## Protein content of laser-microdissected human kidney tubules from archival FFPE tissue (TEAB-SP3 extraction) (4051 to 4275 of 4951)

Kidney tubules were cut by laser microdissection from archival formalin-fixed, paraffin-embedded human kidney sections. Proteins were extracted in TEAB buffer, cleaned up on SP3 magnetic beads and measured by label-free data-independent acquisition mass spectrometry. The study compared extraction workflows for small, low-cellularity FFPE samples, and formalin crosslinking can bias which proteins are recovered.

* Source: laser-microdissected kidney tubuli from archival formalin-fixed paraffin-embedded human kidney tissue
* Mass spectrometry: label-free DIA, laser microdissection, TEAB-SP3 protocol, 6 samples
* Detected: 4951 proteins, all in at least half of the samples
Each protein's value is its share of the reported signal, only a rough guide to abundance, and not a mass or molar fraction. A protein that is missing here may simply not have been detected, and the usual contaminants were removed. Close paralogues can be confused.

rank	gene	protein_id	protein	amount (ppm)	detected_in
4051	SLC43A2	Q8N370	Large neutral amino acids transporter small subunit 4	8.4	6/6
4052	WDR55	Q9H6Y2	WD repeat-containing protein 55	8.4	6/6
4053	GM2A	P17900	Ganglioside GM2 activator	8.4	6/6
4054	ELOB	Q15370	Elongin-B	8.4	6/6
4055	DDHD2	O94830	Triacylglycerol hydrolase DDHD2	8.4	6/6
4056	SORT1	Q99523	Sortilin	8.3	6/6
4057	MCMBP	Q9BTE3	Mini-chromosome maintenance complex-binding protein	8.3	6/6
4058	HCCS	P53701	Holocytochrome c-type synthase	8.3	6/6
4059	QRICH1	Q2TAL8	Transcriptional regulator QRICH1	8.3	6/6
4060	HGH1	Q9BTY7	Protein HGH1 homolog	8.3	6/6
4061	TOMM40	O96008	Mitochondrial import receptor subunit TOM40 homolog	8.3	5/6
4062	ELMO3	Q96BJ8	Engulfment and cell motility protein 3	8.3	6/6
4063	MARCKS	P29966	Myristoylated alanine-rich C-kinase substrate	8.3	5/6
4064	CYB5B	O43169	Cytochrome b5 type B	8.2	4/6
4065	UBA6	A0AVT1	Ubiquitin-like modifier-activating enzyme 6	8.2	6/6
4066	ABL1	P00519	Tyrosine-protein kinase ABL1	8.2	4/6
4067	PPP4R3B	Q5MIZ7	Serine/threonine-protein phosphatase 4 regulatory subunit 3B	8.2	4/6
4068	STRBP	Q96SI9	Spermatid perinuclear RNA-binding protein	8.2	6/6
4069	PKN1	Q16512	Serine/threonine-protein kinase N1	8.2	6/6
4070	RRS1	Q15050	Ribosome biogenesis regulatory protein homolog	8.2	6/6
4071	ENOPH1	Q9UHY7	Enolase-phosphatase E1	8.2	6/6
4072	ATP11C	Q8NB49	Phospholipid-transporting ATPase IG	8.2	6/6
4073	DPH2	Q9BQC3	2-(3-amino-3-carboxypropyl)histidine synthase subunit 2	8.2	5/6
4074	ARFGEF1	Q9Y6D6	Brefeldin A-inhibited guanine nucleotide-exchange protein 1	8.2	5/6
4075	PTPRJ	Q12913	Receptor-type tyrosine-protein phosphatase eta	8.2	6/6
4076	PEX11B	O96011	Peroxisomal membrane protein 11B	8.2	6/6
4077	RIGI	O95786	Antiviral innate immune response receptor RIG-I	8.1	5/6
4078	MYD88	Q99836	Myeloid differentiation primary response protein MyD88	8.1	6/6
4079	EPM2A	O95278	Laforin	8.1	6/6
4080	PVALB	P20472	Parvalbumin alpha	8.1	6/6
4081	FOLR2	P14207	Folate receptor beta	8.1	6/6
4082	MUC1	P15941	Mucin-1	8.1	6/6
4083	EIF3M	Q7L2H7	Eukaryotic translation initiation factor 3 subunit M	8.1	6/6
4084	SRPK1	Q96SB4	SRSF protein kinase 1	8.1	4/6
4085	MTFR1L	Q9H019	Mitochondrial fission regulator 1-like	8.1	6/6
4086	DENND11	A4D1U4	DENN domain-containing protein 11	8	6/6
4087	GOSR2	O14653	Golgi SNAP receptor complex member 2	8	6/6
4088	AMER2	Q8N7J2	APC membrane recruitment protein 2	8	5/6
4089	IPO9	Q96P70	Importin-9	8	6/6
4090	IKBIP	Q70UQ0	Inhibitor of nuclear factor kappa-B kinase-interacting protein	8	6/6
4091	ARMCX2	Q7L311	Armadillo repeat-containing X-linked protein 2	8	6/6
4092	TAPT1	Q6NXT6	Transmembrane anterior posterior transformation protein 1 homolog	8	6/6
4093	PPIE	Q9UNP9	Peptidyl-prolyl cis-trans isomerase E	8	6/6
4094	CCDC12	Q8WUD4	Coiled-coil domain-containing protein 12	8	5/6
4095	PAX8	Q06710	Paired box protein Pax-8	8	5/6
4096	GABPA	Q06546	GA-binding protein alpha chain	8	6/6
4097	SLC2A1	P11166	Solute carrier family 2, facilitated glucose transporter member 1	8	5/6
4098	ISLR	O14498	Immunoglobulin superfamily containing leucine-rich repeat protein	7.9	5/6
4099	TEX10	Q9NXF1	Testis-expressed protein 10	7.9	6/6
4100	MLH1	P40692	DNA mismatch repair protein Mlh1	7.9	6/6
4101	RBBP9	O75884	Serine hydrolase RBBP9	7.9	5/6
4102	PTPRC	P08575	Receptor-type tyrosine-protein phosphatase C	7.9	5/6
4103	MGST1	P10620	Microsomal glutathione S-transferase 1	7.9	6/6
4104	CASQ2	O14958	Calsequestrin-2	7.9	4/6
4105	TBC1D23	Q9NUY8	TBC1 domain family member 23	7.9	6/6
4106	OTUD6B	Q8N6M0	Deubiquitinase OTUD6B	7.9	6/6
4107	NMES1	Q9C002	Normal mucosa of esophagus-specific gene 1 protein	7.9	5/6
4108	CST4	P01036	Cystatin-S	7.9	5/6
4109	RIOX1	Q9H6W3	Ribosomal oxygenase 1	7.9	5/6
4110	SMN1	Q16637	Survival motor neuron protein	7.9	6/6
4111	UCKL1	Q9NWZ5	Uridine-cytidine kinase-like 1	7.9	5/6
4112	COMMD1	Q8N668	COMM domain-containing protein 1	7.9	5/6
4113	RFC4	P35249	Replication factor C subunit 4	7.8	6/6
4114	CUTC	Q9NTM9	Copper homeostasis protein cutC homolog	7.8	6/6
4115	SH3BGRL2	Q9UJC5	SH3 domain-binding glutamic acid-rich-like protein 2	7.8	6/6
4116	RBMS1	P29558	RNA-binding motif, single-stranded-interacting protein 1	7.8	6/6
4117	DLG3	Q92796	Disks large homolog 3	7.8	6/6
4118	RBM6	P78332	RNA-binding protein 6	7.8	4/6
4119	GSPT2	Q8IYD1	Eukaryotic peptide chain release factor GTP-binding subunit ERF3B	7.8	5/6
4120	NSDHL	Q15738	Sterol-4-alpha-carboxylate 3-dehydrogenase, decarboxylating	7.8	6/6
4121	SAE1	Q9UBE0	SUMO-activating enzyme subunit 1	7.8	6/6
4122	INTS13	Q9NVM9	Integrator complex subunit 13	7.7	6/6
4123	DAPK3	O43293	Death-associated protein kinase 3	7.7	6/6
4124	CLEC18A/CLEC18B/CLEC18C	A5D8T8	C-type lectin domain family 18 member A	7.7	4/6
4125	RSRC2	Q7L4I2	Arginine/serine-rich coiled-coil protein 2	7.7	5/6
4126	SEMG1	P04279	Semenogelin-1	7.7	4/6
4127	TIMM13	Q9Y5L4	Mitochondrial import inner membrane translocase subunit Tim13	7.7	6/6
4128	CPSF2	Q9P2I0	Cleavage and polyadenylation specificity factor subunit 2	7.7	5/6
4129	NR2F6	P10588	Nuclear receptor subfamily 2 group F member 6	7.7	6/6
4130	SEC61A1	P61619	Protein transport protein Sec61 subunit alpha isoform 1	7.6	6/6
4131	SNRPGP15/SNRPG	A8MWD9	Putative small nuclear ribonucleoprotein G-like protein 15	7.6	6/6
4132	ATP6V0D2	Q8N8Y2	V-type proton ATPase subunit d 2	7.6	5/6
4133	NDUFAF4	Q9P032	NADH dehydrogenase [ubiquinone] 1 alpha subcomplex assembly factor 4	7.6	3/6
4134	TIMM10B	Q9Y5J6	Mitochondrial import inner membrane translocase subunit Tim10 B	7.6	6/6
4135	AAAS	Q9NRG9	Aladin	7.6	6/6
4136	INTS3	Q68E01	Integrator complex subunit 3	7.6	6/6
4137	NEK1	Q96PY6	Serine/threonine-protein kinase Nek1	7.6	6/6
4138	LTBP3	Q9NS15	Latent-transforming growth factor beta-binding protein 3	7.6	4/6
4139	RASA4B/RASA4	C9J798	Ras GTPase-activating protein 4B	7.5	6/6
4140	SURF4	O15260	Surfeit locus protein 4	7.5	6/6
4141	UTP14A	Q9BVJ6	U3 small nucleolar RNA-associated protein 14 homolog A	7.5	5/6
4142	MAP4K3	Q8IVH8	Mitogen-activated protein kinase kinase kinase kinase 3	7.5	6/6
4143	CERT1	Q9Y5P4	Ceramide transfer protein	7.5	5/6
4144	MARCKSL1	P49006	MARCKS-related protein	7.5	6/6
4145	PTPRK	Q15262	Receptor-type tyrosine-protein phosphatase kappa	7.5	6/6
4146	DPYSL5	Q9BPU6	Dihydropyrimidinase-related protein 5	7.5	5/6
4147	STK38L	Q9Y2H1	Serine/threonine-protein kinase 38-like	7.5	6/6
4148	COX19	Q49B96	Cytochrome c oxidase assembly protein COX19	7.5	6/6
4149	MAP7D1	Q3KQU3	MAP7 domain-containing protein 1	7.5	5/6
4150	PFDN5	Q99471	Prefoldin subunit 5	7.4	6/6
4151	TIMM8B	Q9Y5J9	Mitochondrial import inner membrane translocase subunit Tim8 B	7.4	6/6
4152	CC2D1B	Q5T0F9	Coiled-coil and C2 domain-containing protein 1B	7.4	5/6
4153	COG7	P83436	Conserved oligomeric Golgi complex subunit 7	7.4	6/6
4154	PTPN12	Q05209	Tyrosine-protein phosphatase non-receptor type 12	7.4	6/6
4155	TRAPPC11	Q7Z392	Trafficking protein particle complex subunit 11	7.4	6/6
4156	PRPS2	P11908	Ribose-phosphate pyrophosphokinase 2	7.4	6/6
4157	TUBAL3	A6NHL2	Tubulin alpha chain-like 3	7.4	5/6
4158	SMARCC1	Q92922	SWI/SNF complex subunit SMARCC1	7.4	6/6
4159	LBR	Q14739	Delta(14)-sterol reductase LBR	7.4	6/6
4160	CYSTM1	Q9H1C7	Cysteine-rich and transmembrane domain-containing protein 1	7.3	4/6
4161	CCDC102A	Q96A19	Coiled-coil domain-containing protein 102A	7.3	4/6
4162	TRMT10C	Q7L0Y3	tRNA methyltransferase 10 homolog C	7.3	6/6
4163	LRCH3	Q96II8	DISP complex protein LRCH3	7.3	6/6
4164	RNF170	Q96K19	E3 ubiquitin-protein ligase RNF170	7.3	6/6
4165	PGM2L1	Q6PCE3	Glucose 1,6-bisphosphate synthase	7.3	5/6
4166	CAMSAP2	Q08AD1	Calmodulin-regulated spectrin-associated protein 2	7.3	4/6
4167	FPGT	O14772	Fucose-1-phosphate guanylyltransferase	7.3	6/6
4168	MAB21L4	Q08AI8	Protein mab-21-like 4	7.3	4/6
4169	RFTN1	Q14699	Raftlin	7.3	5/6
4170	MEAK7	Q6P9B6	MTOR-associated protein MEAK7	7.3	6/6
4171	TMX3	Q96JJ7	Protein disulfide-isomerase TMX3	7.3	5/6
4172	DNAJB6	O75190	DnaJ homolog subfamily B member 6	7.2	6/6
4173	XPO4	Q9C0E2	Exportin-4	7.2	6/6
4174	RAB1A	P62820	Ras-related protein Rab-1A	7.2	6/6
4175	RAB43	Q86YS6	Ras-related protein Rab-43	7.2	4/6
4176	TANGO2	Q6ICL3	Transport and Golgi organization protein 2 homolog	7.2	6/6
4177	ABCB6	Q9NP58	ATP-binding cassette sub-family B member 6	7.2	6/6
4178	ARHGAP29	Q52LW3	Rho GTPase-activating protein 29	7.2	6/6
4179	NOP10	Q9NPE3	H/ACA ribonucleoprotein complex subunit 3	7.2	6/6
4180	CSTF2T	Q9H0L4	Cleavage stimulation factor subunit 2 tau variant	7.2	6/6
4181	GLYR1	Q49A26	Cytokine-like nuclear factor N-PAC	7.2	6/6
4182	IDNK	Q5T6J7	Probable gluconokinase	7.2	5/6
4183	PIN4	Q9Y237	Peptidyl-prolyl cis-trans isomerase NIMA-interacting 4	7.2	5/6
4184	RHBDD1	Q8TEB9	Rhomboid-related protein 4	7.2	5/6
4185	THOC1	Q96FV9	THO complex subunit 1	7.1	6/6
4186	PPP2R5D	Q14738	Serine/threonine-protein phosphatase 2A 56 kDa regulatory subunit delta isoform	7.1	6/6
4187	ZFYVE16	Q7Z3T8	Zinc finger FYVE domain-containing protein 16	7.1	6/6
4188	CHCHD4	Q8N4Q1	Mitochondrial intermembrane space import and assembly protein 40	7.1	5/6
4189	NMT1	P30419	Glycylpeptide N-tetradecanoyltransferase 1	7.1	3/6
4190	METAP1	P53582	Methionine aminopeptidase 1	7.1	6/6
4191	TRIM29	Q14134	Tripartite motif-containing protein 29	7.1	5/6
4192	ARID1A	O14497	AT-rich interactive domain-containing protein 1A	7.1	4/6
4193	TDP2	O95551	Tyrosyl-DNA phosphodiesterase 2	7.1	6/6
4194	USP39	Q53GS9	Ubiquitin carboxyl-terminal hydrolase 39	7	6/6
4195	SEC24D	O94855	Protein transport protein Sec24D	7	6/6
4196	ADK	P55263	Adenosine kinase	7	6/6
4197	CUL2	Q13617	Cullin-2	7	6/6
4198	TMEM132E	Q6IEE7	Transmembrane protein 132E	7	6/6
4199	VEZF1	Q14119	Vascular endothelial zinc finger 1	7	5/6
4200	CBX5	P45973	Chromobox protein homolog 5	7	5/6
4201	CD248	Q9HCU0	Endosialin	7	6/6
4202	PROX1	Q92786	Prospero homeobox protein 1	7	6/6
4203	DDX18	Q9NVP1	ATP-dependent RNA helicase DDX18	7	5/6
4204	TNIK	Q9UKE5	TRAF2 and NCK-interacting protein kinase	7	6/6
4205	STK38	Q15208	Serine/threonine-protein kinase 38	7	6/6
4206	RILP	Q96NA2	Rab-interacting lysosomal protein	6.9	6/6
4207	GGPS1	O95749	Geranylgeranyl pyrophosphate synthase	6.9	5/6
4208	RRP8	O43159	Ribosomal RNA-processing protein 8	6.9	6/6
4209	SYNM	O15061	Synemin	6.9	5/6
4210	DUSP9	Q99956	Dual specificity protein phosphatase 9	6.9	6/6
4211	LRSAM1	Q6UWE0	E3 ubiquitin-protein ligase LRSAM1	6.9	5/6
4212	MYH3	P11055	Myosin-3	6.9	5/6
4213	STING1	Q86WV6	Stimulator of interferon genes protein	6.9	5/6
4214	LRRC8A	Q8IWT6	Volume-regulated anion channel subunit LRRC8A	6.8	6/6
4215	MVK	Q03426	Mevalonate kinase	6.8	6/6
4216	KIF21A	Q7Z4S6	Kinesin-like protein KIF21A	6.8	6/6
4217	PPP1R10	Q96QC0	Serine/threonine-protein phosphatase 1 regulatory subunit 10	6.8	6/6
4218	ACOT4	Q8N9L9	Peroxisomal succinyl-coenzyme A thioesterase	6.8	3/6
4219	NDUFAF2	Q8N183	NADH dehydrogenase [ubiquinone] 1 alpha subcomplex assembly factor 2	6.8	5/6
4220	TAF15	Q92804	TATA-binding protein-associated factor 2N	6.8	6/6
4221	PPIH	O43447	Peptidyl-prolyl cis-trans isomerase H	6.8	6/6
4222	DCPS	Q96C86	m7GpppX diphosphatase	6.8	6/6
4223	NAE1	Q13564	NEDD8-activating enzyme E1 regulatory subunit	6.8	6/6
4224	LRCH1	Q9Y2L9	Leucine-rich repeat and calponin homology domain-containing protein 1	6.8	6/6
4225	PLCB3	Q01970	1-phosphatidylinositol 4,5-bisphosphate phosphodiesterase beta-3	6.7	6/6
4226	TRIO	O75962	Triple functional domain protein	6.7	6/6
4227	CDC26	Q8NHZ8	Anaphase-promoting complex subunit CDC26	6.7	6/6
4228	EXOSC2	Q13868	Exosome complex component RRP4	6.7	6/6
4229	NAA50	Q9GZZ1	N-alpha-acetyltransferase 50	6.7	5/6
4230	UBL3	O95164	Ubiquitin-like protein 3	6.7	5/6
4231	TMEM245	Q9H330	Transmembrane protein 245	6.7	6/6
4232	RASAL1	O95294	RasGAP-activating-like protein 1	6.7	5/6
4233	TYW5	A2RUC4	tRNA wybutosine-synthesizing protein 5	6.7	5/6
4234	MGST3	O14880	Glutathione S-transferase 3, mitochondrial	6.7	6/6
4235	LBP	P18428	Lipopolysaccharide-binding protein	6.6	6/6
4236	SLC22A4	Q9H015	Solute carrier family 22 member 4	6.6	5/6
4237	RING1	Q06587	E3 ubiquitin-protein ligase RING1	6.6	6/6
4238	NAA35	Q5VZE5	N-alpha-acetyltransferase 35, NatC auxiliary subunit	6.6	5/6
4239	GORASP2	Q9H8Y8	Golgi reassembly-stacking protein 2	6.6	6/6
4240	GGA3	Q9NZ52	ADP-ribosylation factor-binding protein GGA3	6.6	6/6
4241	MTX3	Q5HYI7	Metaxin-3	6.6	6/6
4242	MGLL	Q99685	Monoglyceride lipase	6.6	5/6
4243	NUDT11	Q96G61	Diphosphoinositol polyphosphate phosphohydrolase 3-beta	6.6	6/6
4244	CLIC2	O15247	Chloride intracellular channel protein 2	6.6	6/6
4245	ABHD5	Q8WTS1	1-acylglycerol-3-phosphate O-acyltransferase ABHD5	6.6	6/6
4246	MEF2D	Q14814	Myocyte-specific enhancer factor 2D	6.5	6/6
4247	VPS50	Q96JG6	Syndetin	6.5	6/6
4248	ADIRF	Q15847	Adipogenesis regulatory factor	6.5	4/6
4249	UBE3C	Q15386	Ubiquitin-protein ligase E3C	6.5	4/6
4250	POGZ	Q7Z3K3	Pogo transposable element with ZNF domain	6.5	5/6
4251	MTMR10	Q9NXD2	Myotubularin-related protein 10	6.5	5/6
4252	ANAPC7	Q9UJX3	Anaphase-promoting complex subunit 7	6.5	4/6
4253	SERPINB5	P36952	Serpin B5	6.5	5/6
4254	PARVB	Q9HBI1	Beta-parvin	6.5	6/6
4255	TM9SF1	O15321	Transmembrane 9 superfamily member 1	6.5	6/6
4256	SLC2A9	Q9NRM0	Solute carrier family 2, facilitated glucose transporter member 9	6.5	5/6
4257	SEC11A	P67812	Signal peptidase complex catalytic subunit SEC11A	6.4	5/6
4258	TMOD1	P28289	Tropomodulin-1	6.4	3/6
4259	BAG5	Q9UL15	BAG family molecular chaperone regulator 5	6.4	6/6
4260	MYH8	P13535	Myosin-8	6.4	4/6
4261	PDS5B	Q9NTI5	Sister chromatid cohesion protein PDS5 homolog B	6.4	5/6
4262	CRABP2	P29373	Cellular retinoic acid-binding protein 2	6.4	3/6
4263	MTHFD1L	Q6UB35	Monofunctional C1-tetrahydrofolate synthase, mitochondrial	6.4	4/6
4264	PDIA5	Q14554	Protein disulfide-isomerase A5	6.4	6/6
4265	PTPRG	P23470	Receptor-type tyrosine-protein phosphatase gamma	6.4	5/6
4266	APLP2	Q06481	Amyloid beta precursor like protein 2	6.4	6/6
4267	SLC39A14	Q15043	Metal cation symporter ZIP14	6.4	6/6
4268	PRPH	P41219	Peripherin	6.4	5/6
4269	ARHGEF5	Q12774	Rho guanine nucleotide exchange factor 5	6.4	6/6
4270	CTR9	Q6PD62	RNA polymerase-associated protein CTR9 homolog	6.4	6/6
4271	CNBP	P62633	CCHC-type zinc finger nucleic acid binding protein	6.3	6/6
4272	ASAP2	O43150	Arf-GAP with SH3 domain, ANK repeat and PH domain-containing protein 2	6.3	4/6
4273	DCP1A	Q9NPI6	mRNA-decapping enzyme 1A	6.3	5/6
4274	PTGFRN	Q9P2B2	Prostaglandin F2 receptor negative regulator	6.3	6/6
4275	SDAD1	Q9NVU7	Protein SDA1 homolog	6.3	6/6